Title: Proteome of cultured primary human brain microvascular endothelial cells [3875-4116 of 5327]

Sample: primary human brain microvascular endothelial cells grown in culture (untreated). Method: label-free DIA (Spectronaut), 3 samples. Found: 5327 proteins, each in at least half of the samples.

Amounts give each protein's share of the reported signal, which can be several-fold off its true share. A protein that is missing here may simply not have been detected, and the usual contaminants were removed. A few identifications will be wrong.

3875. Maleylacetoacetate isomerase (GSTZ1)  8.1 ppm
3876. Protein strawberry notch homolog 1 (SBNO1)  8.1 ppm
3877. Beta-1,4-galactosyltransferase 7 (B4GALT7)  8.1 ppm
3878. Neurochondrin (NCDN)  8.1 ppm
3879. Targeting protein for Xklp2 (TPX2)  8.1 ppm
3880. Small ribosomal subunit protein mS25 (MRPS25)  8.1 ppm
3881. Beta-parvin (PARVB)  8.1 ppm
3882. Broad substrate specificity ATP-binding cassette transporter ABCG2 (ABCG2)  8.1 ppm
3883. Latent-transforming growth factor beta-binding protein 1 (LTBP1)  8.1 ppm
3884. Nischarin (NISCH)  8.1 ppm
3885. GRIP1-associated protein 1 (GRIPAP1)  8.1 ppm
3886. FAD-dependent oxidoreductase domain-containing protein 1 (FOXRED1)  8.1 ppm
3887. E3 ubiquitin-protein transferase MAEA (MAEA)  8.1 ppm
3888. CGG triplet repeat-binding protein 1 (CGGBP1)  8.1 ppm
3889. Protein CUSTOS (CUSTOS)  8.1 ppm
3890. E3 ubiquitin-protein ligase RING1 (RING1)  8.1 ppm
3891. Conserved oligomeric Golgi complex subunit 4 (COG4)  8 ppm
3892. GTPase IMAP family member 6 (GIMAP6)  8 ppm
3893. RAB34  8 ppm
3894. Armadillo repeat-containing X-linked protein 1 (ARMCX1)  8 ppm
3895. Zinc finger protein ubi-d4 (DPF2)  8 ppm
3896. Trafficking protein particle complex subunit 12 (TRAPPC12)  8 ppm
3897. Integrator complex subunit 4 (INTS4)  8 ppm
3898. Conserved oligomeric Golgi complex subunit 8 (COG8)  8 ppm
3899. Tetraspanin-15 (TSPAN15)  8 ppm
3900. Protein HID1 (HID1)  8 ppm
3901. Angiopoietin-2 (ANGPT2)  8 ppm
3902. Mitochondrial enolase superfamily member 1 (ENOSF1)  8 ppm
3903. MAP7 domain-containing protein 3 (MAP7D3)  8 ppm
3904. LIM domain-containing protein 2 (LIMD2)  8 ppm
3905. Serine racemase (SRR)  7.9 ppm
3906. EPM2A-interacting protein 1 (EPM2AIP1)  7.9 ppm
3907. GPI-anchor transamidase component PIGU (PIGU)  7.9 ppm
3908. Scavenger receptor class A member 3 (SCARA3)  7.9 ppm
3909. 55 kDa erythrocyte membrane protein (MPP1)  7.9 ppm
3910. Methylsterol monooxygenase 1 (MSMO1)  7.9 ppm
3911. RNA-binding protein 7 (RBM7)  7.9 ppm
3912. Ral GTPase-activating protein subunit beta (RALGAPB)  7.9 ppm
3913. HEAT repeat-containing protein 5A (HEATR5A)  7.9 ppm
3914. Unconventional prefoldin RPB5 interactor 1 (URI1)  7.9 ppm
3915. Myotubularin-related protein 12 (MTMR12)  7.9 ppm
3916. StAR-related lipid transfer protein 13 (STARD13)  7.8 ppm
3917. Transcription elongation factor A protein-like 4 (TCEAL4)  7.8 ppm
3918. DNA-directed RNA polymerases I, II, and III subunit RPABC2 (POLR2F)  7.8 ppm
3919. Phosphatidylinositol 4-phosphate 5-kinase type-1 alpha (PIP5K1A)  7.8 ppm
3920. Ribonuclease P protein subunit p25 (RPP25)  7.8 ppm
3921. 2-oxoisovalerate dehydrogenase subunit beta, mitochondrial (BCKDHB)  7.8 ppm
3922. Chromosome-associated kinesin KIF4A (KIF4A)  7.8 ppm
3923. Alpha-mannosidase 2C1 (MAN2C1)  7.8 ppm
3924. Cyclin-K (CCNK)  7.8 ppm
3925. Formin-binding protein 1 (FNBP1)  7.7 ppm
3926. Medium-chain acyl-CoA ligase ACSF2, mitochondrial (ACSF2)  7.7 ppm
3927. Fructosamine-3-kinase (FN3K)  7.7 ppm
3928. Integral membrane protein 2B (ITM2B)  7.7 ppm
3929. E3 ubiquitin-protein ligase makorin-2 (MKRN2)  7.7 ppm
3930. Vesicle transport protein USE1 (USE1)  7.7 ppm
3931. Histidine--tRNA ligase, mitochondrial (HARS2)  7.7 ppm
3932. Sodium bicarbonate cotransporter 3 (SLC4A7)  7.7 ppm
3933. Girdin (CCDC88A)  7.7 ppm
3934. Ubiquitin-like protein 5 (UBL5)  7.7 ppm
3935. Trafficking protein particle complex subunit 2-like protein (TRAPPC2L)  7.7 ppm
3936. Ankyrin repeat and LEM domain-containing protein 2 (ANKLE2)  7.7 ppm
3937. Dynein light chain 2, cytoplasmic (DYNLL2)  7.7 ppm
3938. Zinc finger MIZ domain-containing protein 2 (ZMIZ2)  7.6 ppm
3939. Small VCP/p97-interacting protein (SVIP)  7.6 ppm
3940. Ubiquitin domain-containing protein UBFD1 (UBFD1)  7.6 ppm
3941. Replication termination factor 2 (RTF2)  7.6 ppm
3942. Chromatin target of PRMT1 protein (CHTOP)  7.6 ppm
3943. Cdc42 effector protein 5 (CDC42EP5)  7.6 ppm
3944. Dynactin subunit 6 (DCTN6)  7.6 ppm
3945. Etoposide-induced protein 2.4 homolog (EI24)  7.6 ppm
3946. tRNA (adenine(58)-N(1))-methyltransferase non-catalytic subunit TRM6 (TRMT6)  7.6 ppm
3947. MOB kinase activator 2 (MOB2)  7.6 ppm
3948. Coilin (COIL)  7.6 ppm
3949. Ras-related protein Rab-9A (RAB9A)  7.6 ppm
3950. Protein ELYS (AHCTF1)  7.6 ppm
3951. Dedicator of cytokinesis protein 10 (DOCK10)  7.6 ppm
3952. Sushi repeat-containing protein SRPX (SRPX)  7.5 ppm
3953. Mediator of RNA polymerase II transcription subunit 23 (MED23)  7.5 ppm
3954. Transmembrane protein 65 (TMEM65)  7.5 ppm
3955. TOM1-like protein 2 (TOM1L2)  7.5 ppm
3956. Ubiquitin-associated protein 1 (UBAP1)  7.5 ppm
3957. Unconventional myosin-Vc (MYO5C)  7.5 ppm
3958. Dual specificity protein phosphatase 12 (DUSP12)  7.5 ppm
3959. Ras and Rab interactor 2 (RIN2)  7.5 ppm
3960. Protein YIPF3 (YIPF3)  7.5 ppm
3961. CREB-binding protein (CREBBP)  7.5 ppm
3962. Transmembrane 7 superfamily member 3 (TM7SF3)  7.5 ppm
3963. Alpha-N-acetylglucosaminidase (NAGLU)  7.5 ppm
3964. E3 ubiquitin-protein ligase DTX3L (DTX3L)  7.4 ppm
3965. EEF1AKNMT  7.4 ppm
3966. Serine hydrolase BPHL (BPHL)  7.4 ppm
3967. Pyrroline-5-carboxylate reductase 3 (PYCR3)  7.4 ppm
3968. Kelch-like protein 13 (KLHL13)  7.4 ppm
3969. Collagen alpha-1(V) chain (COL5A1)  7.4 ppm
3970. BLOC-1-related complex subunit 6 (BORCS6)  7.4 ppm
3971. Putative RNA-binding protein 15B (RBM15B)  7.4 ppm
3972. Signal peptide peptidase-like 2A (SPPL2A)  7.4 ppm
3973. 3-ketodihydrosphingosine reductase (KDSR)  7.4 ppm
3974. Protein phosphatase 1 regulatory subunit 21 (PPP1R21)  7.4 ppm
3975. Uncharacterized protein C11orf98 (C11orf98)  7.4 ppm
3976. Transcription initiation factor IIE subunit beta (GTF2E2)  7.4 ppm
3977. Autophagy-related protein 9A (ATG9A)  7.4 ppm
3978. Phosphorylase b kinase regulatory subunit beta (PHKB)  7.4 ppm
3979. Arpin (ARPIN)  7.4 ppm
3980. Zinc finger CCHC domain-containing protein 8 (ZCCHC8)  7.4 ppm
3981. Telomerase RNA component interacting RNase (TRIR)  7.4 ppm
3982. TBC1 domain family member 23 (TBC1D23)  7.4 ppm
3983. Secernin-2 (SCRN2)  7.4 ppm
3984. Chromosome alignment-maintaining phosphoprotein 1 (CHAMP1)  7.3 ppm
3985. Rab-like protein 3 (RABL3)  7.3 ppm
3986. Caspase-10 (CASP10)  7.3 ppm
3987. UPF0488 protein C8orf33 (C8orf33)  7.3 ppm
3988. Vacuolar protein sorting-associated protein 8 homolog (VPS8)  7.3 ppm
3989. Striatin-interacting protein 1 (STRIP1)  7.3 ppm
3990. Thioredoxin reductase-like selenoprotein T (SELENOT)  7.3 ppm
3991. Telomeric repeat-binding factor 2-interacting protein 1 (TERF2IP)  7.3 ppm
3992. Melanoma-associated antigen D1 (MAGED1)  7.3 ppm
3993. Survival of motor neuron-related-splicing factor 30 (SMNDC1)  7.3 ppm
3994. tRNA (guanine(27)-N(2))-dimethyltransferase (TRMT1L)  7.3 ppm
3995. OTU domain-containing protein 4 (OTUD4)  7.3 ppm
3996. Protocadherin-16 (DCHS1)  7.3 ppm
3997. RAB11-binding protein RELCH (RELCH)  7.3 ppm
3998. Transcobalamin-2 (TCN2)  7.2 ppm
3999. Target of rapamycin complex subunit LST8 (MLST8)  7.2 ppm
4000. TNF receptor-associated factor 6 (TRAF6)  7.2 ppm
4001. NACHT, LRR and PYD domains-containing protein 1 (NLRP1)  7.2 ppm
4002. Ribosome production factor 1 (RPF1)  7.2 ppm
4003. Gamma-aminobutyric acid receptor-associated protein (GABARAP)  7.2 ppm
4004. Contactin-associated protein-like 3 (CNTNAP3)  7.2 ppm
4005. LYR motif-containing protein 2 (LYRM2)  7.2 ppm
4006. Protein ECT2 (ECT2)  7.2 ppm
4007. Centrosomal protein of 55 kDa (CEP55)  7.2 ppm
4008. Ribosome quality control complex subunit TCF25 (TCF25)  7.2 ppm
4009. Grancalcin (GCA)  7.2 ppm
4010. Y+L amino acid transporter 2 (SLC7A6)  7.2 ppm
4011. Germinal-center associated nuclear protein (MCM3AP)  7.2 ppm
4012. E3 ubiquitin-protein ligase ARIH2 (ARIH2)  7.2 ppm
4013. Sialate O-acetylesterase (SIAE)  7.2 ppm
4014. General transcription factor IIH subunit 2 (GTF2H2/GTF2H2C)  7.2 ppm
4015. Death-inducer obliterator 1 (DIDO1)  7.1 ppm
4016. Vascular endothelial growth factor receptor 1 (FLT1)  7.1 ppm
4017. CBP80/20-dependent translation initiation factor (CTIF)  7.1 ppm
4018. Transmembrane protein 245 (TMEM245)  7.1 ppm
4019. Rho guanine nucleotide exchange factor 17 (ARHGEF17)  7.1 ppm
4020. Histone H1.0 (H1-0)  7.1 ppm
4021. Solute carrier family 2, facilitated glucose transporter member 6 (SLC2A6)  7.1 ppm
4022. Histone-lysine N-methyltransferase SETD7 (SETD7)  7.1 ppm
4023. Endoplasmic reticulum mannosyl-oligosaccharide 1,2-alpha-mannosidase (MAN1B1)  7.1 ppm
4024. NF-kappa-B inhibitor beta (NFKBIB)  7 ppm
4025. Iron-responsive element-binding protein 2 (IREB2)  7 ppm
4026. Mitotic-spindle organizing protein 2B (MZT2B)  7 ppm
4027. Protein NEDD1 (NEDD1)  7 ppm
4028. V-type proton ATPase 116 kDa subunit a 2 (ATP6V0A2)  7 ppm
4029. Nuclear factor of activated T-cells, cytoplasmic 2 (NFATC2)  7 ppm
4030. Solute carrier family 25 member 32 (SLC25A32)  7 ppm
4031. 28S rRNA (uridine-N(3))-methyltransferase (SPOUT1)  7 ppm
4032. ATP-dependent RNA helicase DDX3Y (DDX3Y)  6.9 ppm
4033. General transcription factor 3C polypeptide 2 (GTF3C2)  6.9 ppm
4034. CUX1  6.9 ppm
4035. Myocyte-specific enhancer factor 2D (MEF2D)  6.9 ppm
4036. Selenocysteine lyase (SCLY)  6.9 ppm
4037. Histone-lysine N-methyltransferase EHMT1 (EHMT1)  6.9 ppm
4038. 2-oxoisovalerate dehydrogenase subunit alpha, mitochondrial (BCKDHA)  6.9 ppm
4039. ATP5MPL  6.9 ppm
4040. Vacuolar-sorting protein SNF8 (SNF8)  6.9 ppm
4041. E3 ubiquitin-protein ligase RNF114 (RNF114)  6.9 ppm
4042. Ras-related protein Rab-23 (RAB23)  6.9 ppm
4043. N-acetylgalactosamine-6-sulfatase (GALNS)  6.9 ppm
4044. Protein kinase C alpha type (PRKCA)  6.8 ppm
4045. Transmembrane protein 132A (TMEM132A)  6.8 ppm
4046. Bcl2-associated agonist of cell death (BAD)  6.8 ppm
4047. E3 ubiquitin-protein ligase AMFR (AMFR)  6.8 ppm
4048. Peroxiredoxin-like 2C (PRXL2C)  6.8 ppm
4049. DNA repair protein XRCC4 (XRCC4)  6.8 ppm
4050. DNA replication complex GINS protein PSF3 (GINS3)  6.8 ppm
4051. SR-related and CTD-associated factor 4 (SCAF4)  6.8 ppm
4052. DNL-type zinc finger protein (DNLZ)  6.8 ppm
4053. Putative E3 ubiquitin-protein ligase UBR7 (UBR7)  6.8 ppm
4054. Protein AATF (AATF)  6.8 ppm
4055. Kinesin light chain 4 (KLC4)  6.8 ppm
4056. Guanylate-binding protein 2 (GBP2)  6.8 ppm
4057. Lysophospholipid acyltransferase LPCAT4 (LPCAT4)  6.7 ppm
4058. Calcium-dependent secretion activator 2 (CADPS2)  6.7 ppm
4059. Nuclear receptor corepressor 1 (NCOR1)  6.7 ppm
4060. Presenilin-1 (PSEN1)  6.7 ppm
4061. Oxidized purine nucleoside triphosphate hydrolase (NUDT1)  6.7 ppm
4062. Sorting nexin-8 (SNX8)  6.7 ppm
4063. Nuclear transcription factor Y subunit gamma (NFYC)  6.7 ppm
4064. Zinc finger FYVE domain-containing protein 16 (ZFYVE16)  6.7 ppm
4065. U4/U6.U5 small nuclear ribonucleoprotein 27 kDa protein (SNRNP27)  6.7 ppm
4066. Type 1 phosphatidylinositol 4,5-bisphosphate 4-phosphatase (PIP4P1)  6.7 ppm
4067. Non-receptor tyrosine-protein kinase TYK2 (TYK2)  6.7 ppm
4068. Biogenesis of lysosome-related organelles complex 1 subunit 1 (BLOC1S1)  6.7 ppm
4069. Ubiquitin-conjugating enzyme E2 D1 (UBE2D1)  6.7 ppm
4070. Coiled-coil and C2 domain-containing protein 1B (CC2D1B)  6.7 ppm
4071. Charged multivesicular body protein 4a (CHMP4A)  6.7 ppm
4072. Tax1-binding protein 1 (TAX1BP1)  6.7 ppm
4073. A-kinase anchor protein 8 (AKAP8)  6.7 ppm
4074. TRAF-type zinc finger domain-containing protein 1 (TRAFD1)  6.7 ppm
4075. RING-box protein 2 (RNF7)  6.7 ppm
4076. Peptidyl-prolyl cis-trans isomerase-like 3 (PPIL3)  6.7 ppm
4077. Caskin-2 (CASKIN2)  6.6 ppm
4078. Rap guanine nucleotide exchange factor 2 (RAPGEF2)  6.6 ppm
4079. Influenza virus NS1A-binding protein (IVNS1ABP)  6.6 ppm
4080. TRAF family member-associated NF-kappa-B activator (TANK)  6.6 ppm
4081. Protein deacetylase HDAC6 (HDAC6)  6.6 ppm
4082. UPF0489 protein C5orf22 (C5orf22)  6.6 ppm
4083. Bis(monoacylglycero)phosphate synthase CLN5 (CLN5)  6.6 ppm
4084. DNA replication complex GINS protein SLD5 (GINS4)  6.6 ppm
4085. Serine/threonine-protein phosphatase 4 regulatory subunit 2 (PPP4R2)  6.6 ppm
4086. Prolyl endopeptidase-like (PREPL)  6.6 ppm
4087. Integrator complex subunit 9 (INTS9)  6.6 ppm
4088. 5'-nucleotidase domain-containing protein 1 (NT5DC1)  6.6 ppm
4089. Tissue factor pathway inhibitor 2 (TFPI2)  6.6 ppm
4090. Required for meiotic nuclear division protein 1 homolog (RMND1)  6.5 ppm
4091. CDGSH iron-sulfur domain-containing protein 1 (CISD1)  6.5 ppm
4092. Acetyl-coenzyme A transporter 1 (SLC33A1)  6.5 ppm
4093. Bcl-2-like protein 1 (BCL2L1)  6.5 ppm
4094. Ras-related protein Rab-7L1 (RAB29)  6.5 ppm
4095. G1/S-specific cyclin-D1 (CCND1)  6.5 ppm
4096. Cell cycle progression protein 1 (CCPG1)  6.5 ppm
4097. Protein disulfide isomerase CRELD1 (CRELD1)  6.5 ppm
4098. Mitogen-activated protein kinase 9 (MAPK9)  6.5 ppm
4099. 3'-5' exoribonuclease 1 (ERI1)  6.5 ppm
4100. tRNA (guanine(37)-N(1))-methyltransferase (TRMT5)  6.5 ppm
4101. E3 ubiquitin-protein ligase RNF167 (RNF167)  6.5 ppm
4102. NEDD4 family-interacting protein 1 (NDFIP1)  6.5 ppm
4103. Exosome complex component RRP43 (EXOSC8)  6.5 ppm
4104. Zinc finger CCCH domain-containing protein 4 (ZC3H4)  6.4 ppm
4105. F-box only protein 30 (FBXO30)  6.4 ppm
4106. Serine/threonine-protein phosphatase 6 regulatory ankyrin repeat subunit A (ANKRD28)  6.4 ppm
4107. tRNA-splicing endonuclease subunit Sen34 (TSEN34)  6.4 ppm
4108. Large ribosomal subunit protein mL55 (MRPL55)  6.4 ppm
4109. Vacuolar protein sorting-associated protein 41 homolog (VPS41)  6.4 ppm
4110. CD99 antigen-like protein 2 (CD99L2)  6.4 ppm
4111. Beta-1,3-glucosyltransferase (B3GLCT)  6.4 ppm
4112. Uridine-cytidine kinase-like 1 (UCKL1)  6.4 ppm
4113. SURP and G-patch domain-containing protein 1 (SUGP1)  6.4 ppm
4114. Transformation/transcription domain-associated protein (TRRAP)  6.4 ppm
4115. TATA element modulatory factor (TMF1)  6.4 ppm
4116. Protein mono-ADP-ribosyltransferase PARP12 (PARP12)  6.4 ppm